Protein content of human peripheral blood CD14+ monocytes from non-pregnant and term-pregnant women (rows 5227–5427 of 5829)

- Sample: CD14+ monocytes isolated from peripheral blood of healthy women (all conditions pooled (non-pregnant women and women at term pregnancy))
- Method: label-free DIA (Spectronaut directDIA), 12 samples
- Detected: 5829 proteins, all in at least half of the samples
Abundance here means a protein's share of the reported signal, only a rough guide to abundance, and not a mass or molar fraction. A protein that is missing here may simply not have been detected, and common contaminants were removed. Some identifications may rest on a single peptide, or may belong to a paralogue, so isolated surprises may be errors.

| Rank | Symbol | Protein name | Share (ppm) | Detected in |
| --- | --- | --- | --- | --- |
| 5227 | RBM4B | RNA-binding protein 4B | 0.49 | 12/12 |
| 5228 | RNF25 | E3 ubiquitin-protein ligase RNF25 | 0.49 | 12/12 |
| 5229 | RASSF3 | Ras association domain-containing protein 3 | 0.49 | 11/12 |
| 5230 | GABPB1 | GA-binding protein subunit beta-1 | 0.49 | 6/12 |
| 5231 | HEATR5A | HEAT repeat-containing protein 5A | 0.49 | 12/12 |
| 5232 | TMEM40 | Transmembrane protein 40 | 0.49 | 11/12 |
| 5233 | FXR2 | RNA-binding protein FXR2 | 0.49 | 11/12 |
| 5234 | PSMG3 | Proteasome assembly chaperone 3 | 0.49 | 11/12 |
| 5235 | USP32 | Ubiquitin carboxyl-terminal hydrolase 32 | 0.49 | 12/12 |
| 5236 | RBP4 | Retinol-binding protein 4 | 0.48 | 11/12 |
| 5237 | SCRIB | Protein scribble homolog | 0.48 | 12/12 |
| 5238 | GPHN | Gephyrin | 0.48 | 12/12 |
| 5239 | SFN | 14-3-3 protein sigma | 0.48 | 9/12 |
| 5240 | ZFAND5 | AN1-type zinc finger protein 5 | 0.48 | 11/12 |
| 5241 | POFUT2 | GDP-fucose protein O-fucosyltransferase 2 | 0.48 | 12/12 |
| 5242 | JMJD1C | Probable JmjC domain-containing histone demethylation protein 2C | 0.48 | 12/12 |
| 5243 | CEBPA | CCAAT/enhancer-binding protein alpha | 0.47 | 12/12 |
| 5244 | SIPA1L1 | Signal-induced proliferation-associated 1-like protein 1 | 0.47 | 11/12 |
| 5245 | TOP3B | DNA topoisomerase 3-beta-1 | 0.47 | 12/12 |
| 5246 | PTPRO | Receptor-type tyrosine-protein phosphatase O | 0.47 | 12/12 |
| 5247 | PXDNL | Probable oxidoreductase PXDNL | 0.47 | 6/12 |
| 5248 | BAIAP2 | BAR/IMD domain-containing adapter protein 2 | 0.47 | 12/12 |
| 5249 | TMEM62 | Transmembrane protein 62 | 0.47 | 12/12 |
| 5250 | ARL11 | ADP-ribosylation factor-like protein 11 | 0.46 | 8/12 |
| 5251 | RNF14 | E3 ubiquitin-protein ligase RNF14 | 0.46 | 10/12 |
| 5252 | HMGN2 | Non-histone chromosomal protein HMG-17 | 0.46 | 12/12 |
| 5253 | GBP7 | Guanylate-binding protein 7 | 0.46 | 8/12 |
| 5254 | WHR1 | Winged helix repair factor 1 | 0.46 | 12/12 |
| 5255 | ZNF428 | Zinc finger protein 428 | 0.46 | 11/12 |
| 5256 | INTS12 | Integrator complex subunit 12 | 0.46 | 12/12 |
| 5257 | PTGR1 | Prostaglandin reductase 1 | 0.46 | 12/12 |
| 5258 | VRK2 | Serine/threonine-protein kinase VRK2 | 0.46 | 12/12 |
| 5259 | RHBDD2 | Rhomboid domain-containing protein 2 | 0.46 | 8/12 |
| 5260 | AHSG | Alpha-2-HS-glycoprotein | 0.45 | 12/12 |
| 5261 | RCC1L | RCC1-like G exchanging factor-like protein | 0.45 | 12/12 |
| 5262 | VPS11 | Vacuolar protein sorting-associated protein 11 homolog | 0.45 | 10/12 |
| 5263 | SNX10 | Sorting nexin-10 | 0.45 | 11/12 |
| 5264 | ANKLE2 | Ankyrin repeat and LEM domain-containing protein 2 | 0.45 | 12/12 |
| 5265 | GIMAP2 | GTPase IMAP family member 2 | 0.45 | 11/12 |
| 5266 | APPL2 | DCC-interacting protein 13-beta | 0.45 | 12/12 |
| 5267 | LY96 | Lymphocyte antigen 96 | 0.45 | 12/12 |
| 5268 | MRPL32 | Large ribosomal subunit protein bL32m | 0.44 | 12/12 |
| 5269 | TELO2 | Telomere length regulation protein TEL2 homolog | 0.44 | 12/12 |
| 5270 | TYROBP | TYRO protein tyrosine kinase-binding protein | 0.44 | 12/12 |
| 5271 | AKTIP | AKT-interacting protein | 0.44 | 12/12 |
| 5272 | ZMYM4 | Zinc finger MYM-type protein 4 | 0.44 | 12/12 |
| 5273 | ST14 | Suppressor of tumorigenicity 14 protein | 0.44 | 12/12 |
| 5274 | CCDC90B | Coiled-coil domain-containing protein 90B, mitochondrial | 0.44 | 12/12 |
| 5275 | MEPCE | 7SK snRNA methylphosphate capping enzyme | 0.44 | 12/12 |
| 5276 | PTGR3 | Prostaglandin reductase 3 | 0.44 | 12/12 |
| 5277 | NIFK | MKI67 FHA domain-interacting nucleolar phosphoprotein | 0.44 | 10/12 |
| 5278 | ERCC1 | DNA excision repair protein ERCC-1 | 0.44 | 11/12 |
| 5279 | RCBTB2 | RCC1 and BTB domain-containing protein 2 | 0.44 | 10/12 |
| 5280 | BIN1 | Myc box-dependent-interacting protein 1 | 0.44 | 12/12 |
| 5281 | CDC42SE1 | CDC42 small effector protein 1 | 0.44 | 12/12 |
| 5282 | MAP3K1 | Mitogen-activated protein kinase kinase kinase 1 | 0.44 | 10/12 |
| 5283 | IRF2BP1 | Interferon regulatory factor 2-binding protein 1 | 0.44 | 12/12 |
| 5284 | KDM6A | Lysine-specific demethylase 6A | 0.44 | 12/12 |
| 5285 | CDYL | Chromodomain Y-like protein | 0.43 | 11/12 |
| 5286 | YOD1 | Ubiquitin thioesterase OTU1 | 0.43 | 10/12 |
| 5287 | B3GLCT | Beta-1,3-glucosyltransferase | 0.43 | 12/12 |
| 5288 | E2F4 | Transcription factor E2F4 | 0.43 | 11/12 |
| 5289 | KNG1 | Kininogen-1 | 0.43 | 10/12 |
| 5290 | CDK2AP1/CDK2AP2 | Cyclin-dependent kinase 2-associated protein 1 | 0.43 | 9/12 |
| 5291 | AMBP | Protein AMBP | 0.43 | 10/12 |
| 5292 | C1GALT1 | Glycoprotein-N-acetylgalactosamine 3-beta-galactosyltransferase 1 | 0.43 | 12/12 |
| 5293 | WDR89 | WD repeat-containing protein 89 | 0.43 | 11/12 |
| 5294 | NINJ1 | Ninjurin-1 | 0.43 | 11/12 |
| 5295 | SH2B2 | SH2B adapter protein 2 | 0.42 | 11/12 |
| 5296 | CRISP3 | Cysteine-rich secretory protein 3 | 0.42 | 9/12 |
| 5297 | SMG7 | Nonsense-mediated mRNA decay factor SMG7 | 0.42 | 12/12 |
| 5298 | TBCEL | Tubulin-specific chaperone cofactor E-like protein | 0.42 | 11/12 |
| 5299 | RRP8 | Ribosomal RNA-processing protein 8 | 0.42 | 12/12 |
| 5300 | CRYBG3 | Very large A-kinase anchor protein | 0.42 | 12/12 |
| 5301 | PXMP4 | Peroxisomal membrane protein 4 | 0.42 | 12/12 |
| 5302 | SNAPC4 | snRNA-activating protein complex subunit 4 | 0.42 | 12/12 |
| 5303 | PSG3/PSG8 | Pregnancy-specific beta-1-glycoprotein 3 | 0.42 | 7/12 |
| 5304 | SLC66A2 | Solute carrier family 66 member 2 | 0.42 | 11/12 |
| 5305 | SLC16A7 | Monocarboxylate transporter 2 | 0.42 | 12/12 |
| 5306 | RSBN1 | Lysine-specific demethylase 9 | 0.42 | 12/12 |
| 5307 | TEC | Tyrosine-protein kinase Tec | 0.42 | 12/12 |
| 5308 | SLC30A5 | Proton-coupled zinc antiporter SLC30A5 | 0.41 | 12/12 |
| 5309 | SETD2 | Histone-lysine N-methyltransferase SETD2 | 0.41 | 12/12 |
| 5310 | TFPT | TCF3 fusion partner | 0.41 | 12/12 |
| 5311 | EEPD1 | Endonuclease/exonuclease/phosphatase family domain-containing protein 1 | 0.41 | 8/12 |
| 5312 | CHCHD6 | MICOS complex subunit MIC25 | 0.41 | 11/12 |
| 5313 | GIMAP6 | GTPase IMAP family member 6 | 0.41 | 10/12 |
| 5314 | RICTOR | Rapamycin-insensitive companion of mTOR | 0.41 | 12/12 |
| 5315 | JCHAIN | Immunoglobulin J chain | 0.41 | 11/12 |
| 5316 | TFB1M | Dimethyladenosine transferase 1, mitochondrial | 0.41 | 12/12 |
| 5317 | RGS5 | Regulator of G-protein signaling 5 | 0.41 | 9/12 |
| 5318 | NDUFAF6 | NADH dehydrogenase (ubiquinone) complex I, assembly factor 6 | 0.4 | 11/12 |
| 5319 | PTPMT1 | Phosphatidylglycerophosphatase and protein-tyrosine phosphatase 1 | 0.4 | 12/12 |
| 5320 | MRTFA | Myocardin-related transcription factor A | 0.4 | 11/12 |
| 5321 | MBD1 | Methyl-CpG-binding domain protein 1 | 0.4 | 11/12 |
| 5322 | DPY19L3 | Protein C-mannosyl-transferase DPY19L3 | 0.4 | 12/12 |
| 5323 | YARS2 | Tyrosine--tRNA ligase, mitochondrial | 0.4 | 11/12 |
| 5324 | GOLM2 | Protein GOLM2 | 0.4 | 12/12 |
| 5325 | FOLR3 | Folate receptor gamma | 0.39 | 12/12 |
| 5326 | TANGO6 | Transport and Golgi organization protein 6 homolog | 0.39 | 11/12 |
| 5327 | PIK3R6 | Phosphoinositide 3-kinase regulatory subunit 6 | 0.39 | 12/12 |
| 5328 | PHF21A | PHD finger protein 21A | 0.39 | 8/12 |
| 5329 | SLC2A13 | Proton myo-inositol cotransporter | 0.39 | 10/12 |
| 5330 | TMCC3 | Transmembrane and coiled-coil domain protein 3 | 0.39 | 11/12 |
| 5331 | RWDD4 | RWD domain-containing protein 4 | 0.39 | 11/12 |
| 5332 | YIPF6 | Protein YIPF6 | 0.39 | 12/12 |
| 5333 | RAB6D | Ras-related protein Rab-6D | 0.39 | 9/12 |
| 5334 | LONP2 | Lon protease homolog 2, peroxisomal | 0.39 | 12/12 |
| 5335 | TAF4 | Transcription initiation factor TFIID subunit 4 | 0.39 | 9/12 |
| 5336 | NFXL1 | NF-X1-type zinc finger protein NFXL1 | 0.39 | 12/12 |
| 5337 | USP12/USP46 | Ubiquitin carboxyl-terminal hydrolase 12 | 0.38 | 10/12 |
| 5338 | DHX58 | ATP-dependent RNA helicase DHX58 | 0.38 | 12/12 |
| 5339 | RPP40 | Ribonuclease P protein subunit p40 | 0.38 | 12/12 |
| 5340 | CASK | Peripheral plasma membrane protein CASK | 0.38 | 12/12 |
| 5341 | ULK3 | Serine/threonine-protein kinase ULK3 | 0.38 | 12/12 |
| 5342 | TLE4 | Transducin-like enhancer protein 4 | 0.38 | 11/12 |
| 5343 | PIK3R2 | Phosphatidylinositol 3-kinase regulatory subunit beta | 0.37 | 12/12 |
| 5344 | VAMP4 | Vesicle-associated membrane protein 4 | 0.37 | 11/12 |
| 5345 | CLUH | Clustered mitochondria protein homolog | 0.37 | 12/12 |
| 5346 | ZNF609 | Zinc finger protein 609 | 0.37 | 9/12 |
| 5347 | NDST2 | Bifunctional heparan sulfate N-deacetylase/N-sulfotransferase 2 | 0.37 | 12/12 |
| 5348 | ORC4 | Origin recognition complex subunit 4 | 0.37 | 12/12 |
| 5349 | MMUT | Methylmalonyl-CoA mutase, mitochondrial | 0.36 | 12/12 |
| 5350 | MBOAT1 | Membrane-bound glycerophospholipid O-acyltransferase 1 | 0.36 | 12/12 |
| 5351 | GDPGP1 | GDP-D-glucose phosphorylase 1 | 0.36 | 12/12 |
| 5352 | KAT7 | Histone acetyltransferase KAT7 | 0.36 | 9/12 |
| 5353 | DCAF5 | DDB1- and CUL4-associated factor 5 | 0.36 | 8/12 |
| 5354 | GNA11 | Guanine nucleotide-binding protein subunit alpha-11 | 0.36 | 11/12 |
| 5355 | SDHD | Succinate dehydrogenase [ubiquinone] cytochrome b small subunit, mitochondrial | 0.36 | 10/12 |
| 5356 | ZSWIM8 | Zinc finger SWIM domain-containing protein 8 | 0.36 | 12/12 |
| 5357 | NUDT15 | Nucleotide triphosphate diphosphatase NUDT15 | 0.36 | 12/12 |
| 5358 | C3orf38 | Uncharacterized protein C3orf38 | 0.36 | 12/12 |
| 5359 | NAA35 | N-alpha-acetyltransferase 35, NatC auxiliary subunit | 0.36 | 12/12 |
| 5360 | TRAPPC13 | Trafficking protein particle complex subunit 13 | 0.35 | 12/12 |
| 5361 | STK11 | Serine/threonine-protein kinase STK11 | 0.35 | 12/12 |
| 5362 | NOC2L | Nucleolar complex protein 2 homolog | 0.35 | 11/12 |
| 5363 | POLR2M | DNA-directed RNA polymerase II subunit GRINL1A | 0.35 | 11/12 |
| 5364 | LRRC41 | Leucine-rich repeat-containing protein 41 | 0.35 | 12/12 |
| 5365 | B3GALT6 | Beta-1,3-galactosyltransferase 6 | 0.35 | 11/12 |
| 5366 | GFAP | Glial fibrillary acidic protein | 0.35 | 8/12 |
| 5367 | CEP135 | Centrosomal protein of 135 kDa | 0.35 | 12/12 |
| 5368 | DNLZ | DNL-type zinc finger protein | 0.35 | 12/12 |
| 5369 | FBXO45 | F-box/SPRY domain-containing protein 1 | 0.34 | 12/12 |
| 5370 | B3GNT8 | UDP-GlcNAc:betaGal beta-1,3-N-acetylglucosaminyltransferase 8 | 0.34 | 11/12 |
| 5371 | GAPT | Protein GAPT | 0.34 | 12/12 |
| 5372 | RIF1 | Telomere-associated protein RIF1 | 0.34 | 12/12 |
| 5373 | QTRT2 | Queuine tRNA-ribosyltransferase accessory subunit 2 | 0.34 | 10/12 |
| 5374 | GALNT6 | Polypeptide N-acetylgalactosaminyltransferase 6 | 0.34 | 12/12 |
| 5375 | TOE1 | Target of EGR1 protein 1 | 0.33 | 12/12 |
| 5376 | SH3BGRL2 | SH3 domain-binding glutamic acid-rich-like protein 2 | 0.33 | 10/12 |
| 5377 | EARS2 | Nondiscriminating glutamyl-tRNA synthetase EARS2, mitochondrial | 0.33 | 12/12 |
| 5378 | DIS3L | DIS3-like exonuclease 1 | 0.33 | 12/12 |
| 5379 | MME | Neprilysin | 0.33 | 8/12 |
| 5380 | RPP14 | Ribonuclease P protein subunit p14 | 0.33 | 11/12 |
| 5381 | NXT2/NXT1 | NTF2-related export protein 2 | 0.33 | 8/12 |
| 5382 | PRKD3 | Serine/threonine-protein kinase D3 | 0.33 | 12/12 |
| 5383 | PPP1R11 | E3 ubiquitin-protein ligase PPP1R11 | 0.32 | 10/12 |
| 5384 | DUSP12 | Dual specificity protein phosphatase 12 | 0.32 | 12/12 |
| 5385 | FAM210A | Protein FAM210A | 0.32 | 12/12 |
| 5386 | POLG2 | DNA polymerase subunit gamma-2 | 0.32 | 8/12 |
| 5387 | MRPL52 | Large ribosomal subunit protein mL52 | 0.32 | 11/12 |
| 5388 | TIMMDC1 | Complex I assembly factor TIMMDC1, mitochondrial | 0.32 | 11/12 |
| 5389 | PID1 | PTB-containing, cubilin and LRP1-interacting protein | 0.32 | 11/12 |
| 5390 | CHTF8 | Chromosome transmission fidelity protein 8 homolog | 0.31 | 12/12 |
| 5391 | POLR3B | DNA-directed RNA polymerase III subunit RPC2 | 0.31 | 12/12 |
| 5392 | TTC5 | Tetratricopeptide repeat protein 5 | 0.31 | 12/12 |
| 5393 | KYAT1 | Kynurenine--oxoglutarate transaminase 1 | 0.31 | 12/12 |
| 5394 | ARHGAP35 | Rho GTPase-activating protein 35 | 0.31 | 12/12 |
| 5395 | VN1R5 | Vomeronasal type-1 receptor 5 | 0.31 | 9/12 |
| 5396 | ARFIP2 | Arfaptin-2 | 0.31 | 12/12 |
| 5397 | SMIM15 | Small integral membrane protein 15 | 0.31 | 6/12 |
| 5398 | SH3BP5L | SH3 domain-binding protein 5-like | 0.31 | 12/12 |
| 5399 | DDX59 | Probable ATP-dependent RNA helicase DDX59 | 0.31 | 12/12 |
| 5400 | LIMS1 | LIM and senescent cell antigen-like-containing domain protein 1 | 0.31 | 7/12 |
| 5401 | ARID4B | AT-rich interactive domain-containing protein 4B | 0.31 | 12/12 |
| 5402 | RPS6KB2 | Ribosomal protein S6 kinase beta-2 | 0.31 | 10/12 |
| 5403 | HMG20A | High mobility group protein 20A | 0.31 | 12/12 |
| 5404 | RIT1 | GTP-binding protein Rit1 | 0.31 | 12/12 |
| 5405 | ZBTB47/ZNF652 | Zinc finger and BTB domain-containing protein 47 | 0.3 | 12/12 |
| 5406 | COMMD3-BMI1 | COMMD3-BMI1 readthrough | 0.3 | 12/12 |
| 5407 | KCTD5 | BTB/POZ domain-containing protein KCTD5 | 0.3 | 12/12 |
| 5408 | ANXA8/ANXA8L1 | Annexin A8 | 0.3 | 9/12 |
| 5409 | SERPIND1 | Heparin cofactor 2 | 0.3 | 11/12 |
| 5410 | CCDC9 | Coiled-coil domain-containing protein 9 | 0.3 | 8/12 |
| 5411 | TFB2M | Dimethyladenosine transferase 2, mitochondrial | 0.3 | 12/12 |
| 5412 | MFSD8 | Major facilitator superfamily domain-containing protein 8 | 0.3 | 12/12 |
| 5413 | OSBPL5 | Oxysterol-binding protein-related protein 5 | 0.29 | 11/12 |
| 5414 | SYTL4 | Synaptotagmin-like protein 4 | 0.29 | 10/12 |
| 5415 | NF2 | Merlin | 0.29 | 9/12 |
| 5416 | KMT2D | Histone-lysine N-methyltransferase 2D | 0.29 | 12/12 |
| 5417 | MSI2 | RNA-binding protein Musashi homolog 2 | 0.29 | 11/12 |
| 5418 | GATAD2A | Transcriptional repressor p66-alpha | 0.29 | 12/12 |
| 5419 | ZBTB7A | Zinc finger and BTB domain-containing protein 7A | 0.29 | 12/12 |
| 5420 | CASP2 | Caspase-2 | 0.29 | 12/12 |
| 5421 | MBLAC2 | Acyl-coenzyme A thioesterase MBLAC2 | 0.29 | 12/12 |
| 5422 | PPHLN1 | Periphilin-1 | 0.29 | 9/12 |
| 5423 | CNOT4 | CCR4-NOT transcription complex subunit 4 | 0.29 | 11/12 |
| 5424 | PIGB | GPI alpha-1,2-mannosyltransferase 3 | 0.28 | 9/12 |
| 5425 | NSMCE2 | E3 SUMO-protein ligase NSE2 | 0.28 | 10/12 |
| 5426 | SDF2 | Stromal cell-derived factor 2 | 0.28 | 10/12 |
| 5427 | EIF1AD | Probable RNA-binding protein EIF1AD | 0.28 | 11/12 |